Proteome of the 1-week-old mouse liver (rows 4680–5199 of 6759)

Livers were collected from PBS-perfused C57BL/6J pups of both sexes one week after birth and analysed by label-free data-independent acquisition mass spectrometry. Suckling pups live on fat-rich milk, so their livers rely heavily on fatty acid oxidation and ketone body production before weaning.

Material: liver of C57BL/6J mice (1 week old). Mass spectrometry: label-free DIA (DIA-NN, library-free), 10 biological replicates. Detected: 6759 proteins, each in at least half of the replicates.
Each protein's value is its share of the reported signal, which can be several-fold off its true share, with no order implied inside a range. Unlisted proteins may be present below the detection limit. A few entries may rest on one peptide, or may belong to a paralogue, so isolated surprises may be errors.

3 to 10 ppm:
4930544G11Rik
Aamdc
Abcg3
Abhd15
Abr
Adap2
Adgre5
Adgrl2
Afg1l
Afm
Ago1
Ahr
Ahsa2
Akap13
Aldh3b1
Alg12
Alg9
Alkbh5
Alox15
Alpl
Als2
Amph
Anapc1
Anapc7
Ankmy2
Anks1a
Apbb1ip
Apoa5
Apof
Arhgef16
Armh3
Asah2
Ash2l
Atg4b
Atp6v0a2
Atp8a1
Atp8a2
Atxn3
Baz1a
Bcar1
Bco1
Becn1
Bet1l
Bicd2
Bloc1s3
Brd3
Btaf1
Btla
Bysl
C1ra
Calcrl
Carnmt1
Cbl
Cc2d1a
Cc2d1b
Ccdc9
Ccnh
Ccz1
Cd163
Cd177
Cd34
Cdc34
Cdc42ep1
Cdc42ep4
Cdkn1b
Chac2
Chka
Chmp7
Chn2
Chrna4
Ciao3
Clcn7
Clp1
Cnrip1
COA4
Cog3
Col12a1
Col5a1
Colec12
Commd1
Commd10
Commd5
Cox11
Cpn2
Cpne2
Cracd
Crebbp
Crybg1
Csnk1g3
Ctbp2
Ctc1
Ctcf
Ctr9
Cul4b
Cwc27
Cyp2b19
Cyp2j6
Cyria
Daam1
Dars2
Dcx
Ddx49
Ddx50
Degs1
Dffa
Dgkz
Dicer1
Dido1
Dlgap4
Dmac1
Dnaaf9
Dnajb6
Dnajc16
Dnajc24
Dnlz
Dock10
Dohh
Dpp8
Edc3
Efnb1
Eif2s3y
Eipr1
Elmo2
Elmo3
Elmod2
Elof1
Eml3
Endod1
Eri3
Esrp2
Etnk2
Etv6
Exoc3l4
Exoc6
Exosc1
Exosc3
F5
Fam120c
Fam210a
Fam3a
Fas
Fbln2
Fbxo30
Fbxo4
Fer
Fmnl3
Fnbp1l
Foxred1
Fundc2
Fut11
Fyb1
Gatb
Gca
Gcc2
Gda
Gde1
Gla
Gldn
Glmn
Gltp
Gng10
Gnl3
Gnpda2
Golga7
Golt1a
Golt1b
Gpc3
Gpr39
Gprin3
Gpt
Gsk3a
Gtf2e1
Gtf2e2
Gtpbp8
H2-Ab1
Hapln4
Heatr3
Helb
Hemk2
Herc2
Hikeshi
Hs2st1
Hsdl1
Hspa2
Ibtk
Idua
Ifit3
Ifrd2
Igsf8
Il6st
Impa2
Inf2
Inpp5b
Inpp5f
IntS13
Ints4
Ints5
Ipo11
Irf6
Iws1
Kalrn
Kank1
Kiaa1671
Kif1c
Lcp2
Lemd3
Leo1
Limd2
Lipe
Lipt2
Lmod3
Lpcat2
Lrrc20
Lrrfip2
Lsg1
Ltbp4
Luzp1
Ly75
Lyar
Macroh2a2
Mad2l1
Magi2
Mak16
Man1a2
Mark2
Mark3
Mark4
Masp1
Mecp2
Mettl16
Mfsd10
Mib1
Mical3
Mios
Mlkl
Mlst8
Mndal
Mocos
Mpeg1
Mroh1
Mrpl30
Mrpl57
Mrps10
Mrps25
Mrtfb
Msrb3
Mtmr9
Myd88
Myo1g
Myo3b
Myo5a
Naa20
Naa38
Naa40
Nab1
Nbn
Ncapg
Ncaph2
Ncor1
Ndrg3
Ndst1
Nectin3
Nelfb
Nfic
Nfkb2
Nfyb
Nherf2
Nmd3
Nmnat1
Nmrk1
Nob1
Nosip
Nrbp1
Ntan1
Nubpl
Nup88
Nvl
Oard1
Oasl1
Obsl1
Otud4
Otud6b
Otulinl
Pank2
Parp3
Patj
Pcolce
Pdcd2
Pdf
Pdk3
Pdzd11
Peg3
Pex10
Pfn3
Phax
Phc2
Phldb1
Pi4ka
Pid1
Pik3c2a
Pithd1
Pkp1
Plekha5
Plekha7
Plekhh2
Podxl
Poglut2
Pola2
Pold3
Polr2d
Polr2g
Ppan
Ppfibp2
Ppil3
Ppp1r10
Ppp1r14b
Ppp1r18
Ppp1r2
Ppp3cb
Prcc
Prkar1b
Prkd2
Prkg1
Proz
Prpsap2
Psd3
Psen1
Psen2
Psme3ip1
Pstpip2
Ptcd2
Ptgfrn
Ptk2b
Ptp4a2
Ptpn12
Pus1
Pus10
Pvr
Pxdn
Pxk
Q6PIU9 – Uncharacterized protein FLJ45252 homolog
Q8C3W1 – Uncharacterized protein C1orf198 homolog
Q9CYI0 – Protein Njmu-R1
Q9D7E4 – UPF0449 protein C19orf25 homolog
Qrsl1
Qtrt1
Rab17
Rab24
Rabl3
Ramp2
Rapgef4
Rasa3
Rbfox2
Rbks
Rbm5
Reep3
Relch
Reln
Reps1
Rfc1
Rgs10
Rhbg
Rhpn2
Rilp
Rmnd1
Rmnd5a
Rnf123
Rnf214
Rngtt
Rpap3
Rpf2
Rpl32-ps
Rpp30
Rpp38
Rps6kb2
Rptor
Rpusd3
Rusf1
Saal1
Saysd1
Sbf1
Sbno1
Scyl1
Scyl3
Sec61g
Septin6
Serpina3m
Serpine2
Sft2d2
Sh2b1
Shank3
Shfl
Shoc2
Shroom2
Sidt2
Sik3
Sin3a
Sipa1l3
Slc12a9
Slc17a2
Slc25a46
Slc27a1
Slc30a7
Slc35f6
Slc7a5
Smap
Smdt1
Smg1
Smndc1
Smug1
Snrnp27
Snx30
Snx8
Specc1
Specc1l
Spink1
Spns1
Spp2
Spryd7
Srbd1
Srgap2
St3gal4
St3gal5
Stard4
Stk3
Sumf1
Surf6
Szrd1
Taar5
Tab1
Tacc3
Tarbp2
Tat
Tax1bp1
Tbc1d22a
Tbc1d2b
Tbxas1
Tefm
Tex10
Tex2
Thbd
Themis2
Tk1
Tmem126b
Tmem150a
Tmem165
Tmem177
Tns2
Tom1l2
Tor2a
Tp53bp1
Tp53rkb
Trafd1
Trappc2
Trav7-5
Triap1
Trim23
Trim33
Trim47
Triobp
Trir
Trmt1
Trpm4
Trrap
Tsc22d2
Tsen34
Ttc9c
Ttll11
Tubgcp2
Txlng
Txnip
Tymp
Uaca
Uba52
Ubr2
Ubxn6
Uhrf2
Unc93b1
Upf2
Upp1
Uqcc1
Uqcc3
Usp16
Usp25
Vezf1
Vhl
Vma22
Vps13a
Vps13d
Vps37b
Vps53
Vrk3
Vwf
Wapl
Washc2
Wdfy3
Wdr13
Wdr33
Wdr37
Wdr43
Wdr44
Wdr45
Wdr48
Wtap
Ythdc2
Zc3h11a
Zc3h7b
Zc3hc1
Zfand2b
Zfp13
Zmiz1
Zmynd8
Znf330
Znf598
Znf622
Znf865
Znfx1
Zng1
Znrf2
Zzef1